## Xylem sap proteome of tomato plants exposed to excess manganese compared with normal manganese supply (rows 1–151 of 454)

Hydroponically grown tomato plants were given either a normal manganese supply (4.6 µM MnCl2) or a toxic excess (300 µM MnCl2) for eight days. By then the excess-manganese plants showed brown spots on stems and leaf veins and chlorosis of young leaves. Xylem sap was collected from the cut stump after de-topping. Manganese is an essential micronutrient but becomes toxic at high concentrations, causing oxidative stress and cell-wall changes.

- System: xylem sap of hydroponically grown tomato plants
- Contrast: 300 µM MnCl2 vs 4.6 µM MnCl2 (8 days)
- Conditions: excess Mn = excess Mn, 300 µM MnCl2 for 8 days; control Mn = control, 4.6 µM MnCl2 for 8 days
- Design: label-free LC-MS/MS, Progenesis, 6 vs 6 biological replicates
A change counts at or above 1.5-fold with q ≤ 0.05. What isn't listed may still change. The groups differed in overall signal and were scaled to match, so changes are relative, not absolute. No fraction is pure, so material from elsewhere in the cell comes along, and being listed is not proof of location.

Of 810 proteins compared, 224 were higher and 230 lower in “excess Mn” than in “control Mn”.

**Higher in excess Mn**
- Solyc05g052280.3.1 (Peroxidase (AHRD V3.3 *** K4C1Q9_SOLLC)) — 7000×
- Solyc03g098740.1.1 (Kunitz trypsin inhibitor (AHRD V3.3 *** B8Y888_TOBAC)) — 270×
- Solyc01g008620.3.1 (Beta-1,3-glucanase (AHRD V3.3 *** Q9SYX6_TOBAC)) — 230×
- Solyc08g080640.2.1 (Osmotin-like protein (Fragment) IPR017949 Thaumatin, conserved site IPR001938) — 220×
- Q01413 (Glucan endo-1,3-beta-glucosidase B) — 210×
- Solyc01g079940.3.1 (Eukaryotic aspartyl protease family protein (AHRD V3.3 *** AT1G03220.1)) — 210×
- Solyc01g106610.2.1 — 140×
- P32045 (Pathogenesis-related protein P2) — 130×
- Solyc01g107820.2.1 (TOMATO WOUND-INDUCED 1) — 120×
- Solyc03g020010.1.1 (miraculin) — 120×
- Solyc04g016470.3.1 (LEQA L.esculentum TomQ'a beta(1,3)glucanase) — 110×
- Solyc00g060700.2.1 (LOW QUALITY:kinase superfamily with octicosapeptide/Phox/Bem1p domain-containing protein (AHRD V3.3 --* AT3G46920.2)) — 110×
- CHI9 (Basic 30 kDa endochitinase) — 100×
- CHI3 (Acidic 26 kDa endochitinase) — 81×
- Solyc08g079870.3.1 (subtilisin) — 77×
- Solyc10g055800.2.1 (Chitinase (AHRD V3.3 *** B9VRK7_CAPAN)) — 74×
- Solyc04g071890.3.1 (Peroxidase (AHRD V3.3 *** K4BTH6_SOLLC)) — 72×
- ACO1 (1-aminocyclopropane-1-carboxylate oxidase 1) — 69×
- Solyc09g007020.1.1 (pathogenesis-related protein) — 69×
- Solyc01g106620.2.1 (Pathogenesis-related protein 1 (AHRD V3.3 *** E2GEV9_9ROSI)) — 67×
- Solyc02g086700.3.1 (Beta-1,3-glucanase (AHRD V3.3 *** Q9SYX6_TOBAC)) — 66×
- Solyc08g079900.3.1 (subtilisin-like protease) — 64×
- Solyc09g091000.3.1 (Major allergen d 1 (AHRD V3.3 *** Q8L6K9_MALDO)) — 60×
- Solyc10g079860.2.1 (LEQB L.esculentum TomQ'b beta(1,3)glucanase) — 59×
- Solyc10g055820.2.1 (Chitinase (AHRD V3.3 *** B9VRK7_CAPAN)) — 49×
- Solyc09g090970.3.1 (Major allergen Pru ar 1 (AHRD V3.3 *** A0A0B2QY84_GLYSO)) — 48×
- Solyc08g080670.1.1 (Pathogenesis-related 5-like protein) — 47×
- Solyc06g008620.1.1 (LOW QUALITY:tolB protein-like protein (AHRD V3.3 *** AT4G01870.2)) — 46×
- Solyc08g082820.3.1 (TOMBIPGRBC Tomato BiP (binding protein)/grp78) — 40×
- Solyc07g005380.3.1 (Pathogenesis-related (PR)-10-related norcoclaurine synthase-like protein (AHRD V3.3 *** C3SBS5_ESCCA)) — 39×
- sbt3 (Subtilisin-like protease SBT3) — 37×
- Solyc03g006700.3.1 (Peroxidase (AHRD V3.3 *** K4BE93_SOLLC)) — 34×
- Solyc07g005100.3.1 (Chitinase/lysozyme (AHRD V3.3 *** Q43591_TOBAC)) — 34×
- Solyc09g090980.3.1 (Major allergen Mal d 1 (AHRD V3.3 *** Q84LA7_MALDO)) — 33×
- Solyc10g049970.2.1 (Kynurenine formamidase (AHRD V3.3 *** A0A151RRB2_CAJCA)) — 33×
- Solyc03g019690.1.1 (Kunitz-type protease inhibitor (AHRD V3.3 *** Q3S481_SOLTU)) — 32×
- Solyc10g012370.3.1 (Cysteine synthase (AHRD V3.3 *** K4CYL4_SOLLC)) — 31×
- Solyc00g174340.2.1 (Pathogenesis-related protein 1 (AHRD V3.3 *** Q75QH2_CAPCH)) — 30×
- Solyc08g080630.3.1 (Ethylene-responsive proteinase inhibitor 1 (AHRD V3.3 *** IER1_SOLLC)) — 29×
- Solyc11g005480.2.1 (Citrate binding protein (AHRD V3.3 *** Q8H9C1_SOLTU)) — 27×
- Solyc08g074682.1.1 (polyphenol oxidase precursor) — 27×
- Solyc12g017460.1.1 (GDSL esterase/lipase (AHRD V3.3 *** A0A199UFA2_ANACO)) — 22×
- Solyc05g050130.3.1 (Acidic endochitinase (AHRD V3.3 *** CHIA_TOBAC)) — 20×
- Solyc01g105070.3.1 (LECEVI16G peroxidase precursor) — 18×
- Solyc12g042380.2.1 (Stress up-regulated Nod 19 (AHRD V3.3 *** A0A118K3L3_CYNCS)) — 18×
- Solyc01g097270.3.1 (pathogen-induced protein) — 18×
- Solyc05g051560.3.1 (Mitochondrial substrate carrier family protein (AHRD V3.3 *** AT5G64970.1)) — 15×
- Solyc12g005720.1.1 (Cysteine-rich RLK (Receptor-like kinase) protein (AHRD V3.3 *** G7IKM1_MEDTR)) — 15×
- Solyc03g082920.3.1 (Heat shock protein 70 (AHRD V3.3 *** Q9M4E8_CUCSA)) — 13×
- Solyc04g054710.3.1 (aspartate aminotransferase (AHRD V3.3 *** AT2G22250.3)) — 13×
- Solyc11g071640.2.1 (Beta-glucosidase (AHRD V3.3 *** A0A0B4PJM3_SOYBN)) — 13×
- Solyc04g071610.3.1 (Abscicic acid stress ripening 1) — 12×
- Solyc06g005940.3.1 (Protein disulfide-isomerase (AHRD V3.3 *** K4C376_SOLLC)) — 12×
- Solyc10g052880.1.1 (LOW QUALITY:Leucine-rich repeat receptor-like protein kinase family protein (AHRD V3.3 *** A0A061DFG6_THECC)) — 11×
- Solyc08g080585.1.1 (Thaumatin-like protein (AHRD V3.3 *** TLP_ACTDE)) — 10×
- Solyc06g050440.3.1 (Peroxidase (AHRD V3.3 *** K4C5I8_SOLLC)) — 9.9×
- Solyc08g005800.3.1 (Pectinacetylesterase family protein (AHRD V3.3 *** G7L754_MEDTR)) — 8.7×
- Solyc04g007120.3.1 (Rad23 UV excision repair protein family (AHRD V3.3 *** AT3G02540.3)) — 8×
- Solyc07g045350.3.1 (Acetoacetyl-CoA thiolase (AHRD V3.3 *** F5CLC4_CATRO)) — 7.9×
- Solyc11g007020.2.1 (mevalonate disphosphate decarboxylase) — 7.5×
- Solyc03g020030.3.1 (Pin-II type proteinase inhibitor 69 (AHRD V3.3 *** A0A097J9C9_CAPAN)) — 7.3×
- Solyc00g006800.3.1 (transaldolase) — 6.7×
- Solyc02g069800.1.1 (LOW QUALITY:Abhydrolase superfamily protein) — 6.7×
- Solyc01g107670.2.1 (Leucine-rich repeat receptor-like protein kinase family (AHRD V3.3 *** A0A0K9NH19_ZOSMR)) — 6.6×
- Solyc02g080220.3.1 (Pectinesterase (AHRD V3.3 *** K4B9P3_SOLLC)) — 6.4×
- Solyc07g006650.3.1 (Xylose isomerase (AHRD V3.3 *** A0A0V0IEZ8_SOLCH)) — 6.4×
- Solyc02g077240.3.1 (Pyruvate decarboxylase (AHRD V3.3 *** Q1I1D9_CITSI)) — 6.4×
- Solyc07g032740.3.1 (Aspartate aminotransferase (AHRD V3.3 *** M1B9T8_SOLTU)) — 6.3×
- Solyc02g092580.3.1 (Peroxidase (AHRD V3.3 *** K4BD54_SOLLC)) — 6×
- Solyc07g005090.3.1 (Chitinase, putative (AHRD V3.3 *** B9SC02_RICCO)) — 5.9×
- Solyc07g008560.3.1 (Purple acid phosphatase (AHRD V3.3 *** K4CBX4_SOLLC)) — 5.7×
- Solyc04g076060.3.1 — 5.4×
- Solyc07g008240.3.1 (Non-symbiotic hemoglobin 1 (AHRD V3.3 *** HBL1_GOSHI)) — 5.2×
- Solyc10g009410.1.1 (Eukaryotic aspartyl protease family protein (AHRD V3.3 *** AT1G01300.1)) — 5.1×
- Solyc02g079750.3.1 (Quinone reductase family protein (AHRD V3.3 *** AT4G27270.1)) — 5×

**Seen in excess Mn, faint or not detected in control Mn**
- Solyc08g029000.3.1 (Lipoxygenase (AHRD V3.3 *** Q43800_TOBAC)) — 6/6 replicates

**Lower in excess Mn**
- Solyc08g041890.3.1 (Importin subunit alpha (AHRD V3.3 *** K4CK49_SOLLC)) — 52×
- Solyc02g077860.1.1 (LOW QUALITY:Ribulose bisphosphate carboxylase large chain (AHRD V3.3 *-* RBL_PERAE)) — 25×
- Solyc04g074740.3.1 (Blue copper protein, putative (AHRD V3.3 *** B9RJR1_RICCO)) — 16×
- Solyc06g005360.3.1 (Actin-depolymerizing factor family protein (AHRD V3.3 *** B9HPK1_POPTR)) — 13×
- Solyc07g064590.3.1 (inducible plastid-lipid associated protein) — 12×
- Solyc06g005160.3.1 (Ascorbate peroxidase (AHRD V3.3 *** Q9SMD3_SOLLC)) — 11×
- Solyc10g005100.3.1 (plasma-membrane associated cation-binding protein 1 (AHRD V3.3 *** AT4G20260.6)) — 11×
- Solyc00g005000.3.1 (Eukaryotic aspartyl protease family protein (AHRD V3.3 *** AT3G20015.1)) — 11×
- Solyc01g058390.3.1 (Galactokinase, putative (AHRD V3.3 *** B9RZT4_RICCO)) — 11×
- Solyc05g056310.3.1 (T-complex protein 1 subunit gamma (AHRD V3.3 *** K4C2V5_SOLLC)) — 10×
- Solyc06g008170.3.1 (50S ribosomal protein L14 (AHRD V3.3 *** A0A0K9PMD0_ZOSMR)) — 10×
- Solyc01g103800.3.1 (40S ribosomal protein S12 (AHRD V3.3 *** K4B1V5_SOLLC)) — 10×
- Solyc09g098540.3.1 (Chitinase family protein (AHRD V3.3 *** AT1G05850.2)) — 9.4×
- Solyc06g074980.3.1 (cell division cycle 48 (AHRD V3.3 *** AT3G09840.1)) — 9.2×
- Solyc03g115630.3.1 (Carbamoyl-phosphate synthase small chain (AHRD V3.3 *** A0A0B0PDS6_GOSAR)) — 9.1×
- Solyc10g050110.1.1 (Leucine-rich repeat receptor-like protein kinase family (AHRD V3.3 *** A0A0K9PL83_ZOSMR)) — 8.7×
- Solyc07g064160.3.1 (Thiamine thiazole synthase, chloroplastic (AHRD V3.3 *** K4CH99_SOLLC)) — 8.4×
- Solyc04g081490.3.1 (beta-tubulin) — 8.4×
- Solyc06g083620.3.1 (26S protease regulatory subunit (AHRD V3.3 *** A0A199VGJ0_ANACO)) — 7.7×
- Solyc01g101040.3.1 (ATP-citrate synthase, putative (AHRD V3.3 *** B9RFP8_RICCO)) — 7.7×
- RBCS2 (Ribulose bisphosphate carboxylase small subunit, chloroplastic 2) — 7.6×
- Solyc07g062210.3.1 (Trichome birefringence-like protein (AHRD V3.3 *** G7IKB9_MEDTR)) — 7.4×
- Solyc05g009530.3.1 (Dihydrolipoamide acetyltransferase component of pyruvate dehydrogenase complex (AHRD V3.3 *** K4BXC7_SOLLC)) — 7.1×
- Solyc10g080940.2.1 (Tubulin beta chain (AHRD V3.3 *** TBB_HORVU)) — 6.6×
- Solyc08g066740.3.1 (Early nodulin-like protein 1 (AHRD V3.3 *** A0A151U5D7_CAJCA)) — 6.5×
- Solyc02g088690.3.1 (UDP-glucose 6-dehydrogenase family protein (AHRD V3.3 *** AT3G29360.2)) — 6.4×
- Solyc04g077020.3.1 (Tubulin alpha chain (AHRD V3.3 *** TBA_PRUDU)) — 6.4×
- Solyc09g092170.2.1 (Beta-galactosidase (AHRD V3.3 *** A0A0V0IVF7_SOLCH)) — 6.3×
- Solyc08g074790.3.1 (Eukaryotic translation initiation factor 3 subunit G (AHRD V3.3 *** K4CMJ7_SOLLC)) — 6.3×
- Solyc10g047430.1.1 (LOW QUALITY:Ribulose bisphosphate carboxylase large chain (AHRD V3.3 *-* Q6SSH3_9SPER)) — 6.1×
- Solyc10g054910.1.1 (Peptidyl-prolyl cis-trans isomerase (AHRD V3.3 *** K4D184_SOLLC)) — 6×
- Solyc01g107990.3.1 (PI-PLC X domain-containing protein (AHRD V3.3 *** A0A0B2PDX2_GLYSO)) — 6×
- Solyc01g060085.1.1 (Ribulose bisphosphate carboxylase large chain (AHRD V3.3 *-* RBL_LAVLA)) — 5.9×
- Solyc01g094200.3.1 (Malic enzyme (AHRD V3.3 *** K4AZG1_SOLLC)) — 5.9×
- Solyc08g081900.3.1 (Translation initiation factor 2 (AHRD V3.3 *** A0A097PN59_SOLLC)) — 5.8×
- Solyc09g063130.3.1 (Photosystem I reaction center subunit IV (AHRD V3.3 *** A0A0K9P6J8_ZOSMR)) — 5.8×
- Solyc09g066430.3.1 (60S ribosomal protein L14, putative (AHRD V3.3 *** B9SV21_RICCO)) — 5.7×
- Solyc12g094620.2.1 (catalase) — 5.5×
- Solyc01g100930.3.1 (GDSL esterase/lipase (AHRD V3.3 *** W9R052_9ROSA)) — 5.5×
- Solyc07g042520.3.1 (Sucrose synthase (AHRD V3.3 *** M1B219_SOLTU)) — 5.5×
- Solyc12g055720.2.1 (Ovule receptor-like kinase 28 (AHRD V3.3 *** A4GWX5_SOLCH)) — 5.5×
- Solyc01g005550.3.1 (carboxyl-terminal peptidase (DUF239) (AHRD V3.3 *** AT2G44210.1)) — 5.2×
- RBCS1 (Ribulose bisphosphate carboxylase small subunit, chloroplastic 1) — 5×
- Solyc04g082630.3.1 (Glyceraldehyde-3-phosphate dehydrogenase (AHRD V3.3 *** K4BVZ0_SOLLC)) — 5×
- Solyc09g007940.3.1 (Adenosine kinase, putative (AHRD V3.3 *** B9T0A9_RICCO)) — 4.9×
- Solyc01g108320.3.1 (Peroxidase (AHRD V3.3 *** K4B348_SOLLC)) — 4.8×
- Solyc10g083970.1.1 (S-adenosylmethionine synthase (AHRD V3.3 *** A0A0V0IPC3_SOLCH)) — 4.8×
- Solyc03g111670.3.1 (Protein kinase (AHRD V3.3 *** D6N3G3_MALDO)) — 4.8×
- Solyc08g067500.1.1 (Non-specific lipid-transfer protein (AHRD V3.3 *** K4CLX6_SOLLC)) — 4.7×
- Solyc06g035920.3.1 (Remorin (AHRD V3.3 *** REMO_SOLTU)) — 4.7×
- Solyc07g042035.1.1 (BED zinc finger,hAT family dimerization domain (AHRD V3.3 *** A0A061DK10_THECC)) — 4.6×
- Solyc03g119690.2.1 (Eukaryotic aspartyl protease family protein (AHRD V3.3 *** AT3G18490.1)) — 4.5×
- Solyc04g025440.3.1 (Pectin lyase-like superfamily protein (AHRD V3.3 *** AT1G23460.1)) — 4.4×
- Solyc08g013670.3.1 (photosystem I reaction center subunit) — 4.4×
- Solyc06g082120.3.1 (RAN binding protein 1 (AHRD V3.3 *-* AT5G58590.1)) — 4.4×
- Solyc01g105060.3.1 (Beta-hydroxyacyl-ACP dehydratase (AHRD V3.3 *** F2VYC9_HELAN)) — 4.3×
- Solyc01g081620.3.1 (Vacuolar protein sorting-associated protein 62 (AHRD V3.3 *** A0A103Y146_CYNCS)) — 4.2×
- CYP (Peptidyl-prolyl cis-trans isomerase) — 4.1×
- Solyc08g077920.3.1 (Isocitrate dehydrogenase) — 4.1×
- Solyc01g107590.3.1 (Cinnamyl alcohol dehydrogenase (AHRD V3.3 *** C1IC55_GOSHI)) — 4.1×
- Solyc04g081550.3.1 (Pathogenesis-related thaumatin family protein (AHRD V3.3 *** B9H4Z3_POPTR)) — 4.1×
- Solyc02g093210.3.1 (PI-PLC X domain-containing protein (AHRD V3.3 *** W9SGY7_9ROSA)) — 3.9×
- Solyc11g011060.2.1 (disease resistance protein (TIR-NBS-LRR class) (AHRD V3.3 *-* AT5G17680.1)) — 3.8×
- Solyc02g080940.3.1 (Proline synthase co-transcribed bacterial (AHRD V3.3 *** A0A1D1ZCG0_9ARAE)) — 3.8×
- Solyc07g005390.3.1 (aldehyde dehydrogenase 11A3 (AHRD V3.3 *** AT2G24270.3)) — 3.8×
- Solyc09g007660.1.1 (Fasciclin-like arabinogalactan protein (AHRD V3.3 *** G7L2R9_MEDTR)) — 3.8×
- Solyc04g008280.2.1 (4-hydroxy-4-methyl-2-oxoglutarate aldolase (AHRD V3.3 *** K4BNY4_SOLLC)) — 3.8×
- Solyc08g066810.3.1 (Glycosyl hydrolase family 5 protein (AHRD V3.3 *** D7KPG3_ARALL)) — 3.7×
- Solyc02g094200.3.1 (Nuclear transport factor 2 (AHRD V3.3 *** NTF2_ARATH)) — 3.7×
- Solyc05g018570.3.1 (26S protease regulatory subunit, putative (AHRD V3.3 *** B9STQ0_RICCO)) — 3.6×
- Solyc12g009400.2.1 (Pyruvate dehydrogenase E1 component subunit alpha (AHRD V3.3 *** K4DC28_SOLLC)) — 3.6×
- Solyc02g063090.3.1 (T-complex protein 1 subunit zeta 1 (AHRD V3.3 *** TCPZA_ARATH)) — 3.5×
- Solyc10g074920.2.1 (Mannan endo-1,4-beta-mannosidase-like protein (AHRD V3.3 *** G7LAQ6_MEDTR)) — 3.4×
- Solyc05g012070.3.1 (UDP-glucose:protein transglucosylase-like protein) — 3.4×
- Solyc02g023970.3.1 (Obg-like ATPase 1 (AHRD V3.3 *** K4B546_SOLLC)) — 3.4×

The increases are dominated by pathogenesis-related proteins: beta-1,3-glucanases, chitinases, osmotin and thaumatin-like proteins, PR-1, PR-10-type major allergens and a Kunitz trypsin inhibitor, together with peroxidases and ACC oxidase 1, an enzyme of ethylene synthesis. The decreases include many intracellular proteins, such as ribosomal proteins, tubulins, Rubisco subunits and a chaperonin subunit. Sap from manganese-stressed plants held about three times more protein, while equal protein amounts were analysed, so the abundant induced defense proteins probably dilute others and exaggerate the apparent decreases; the largest increases are for proteins near the detection limit in controls.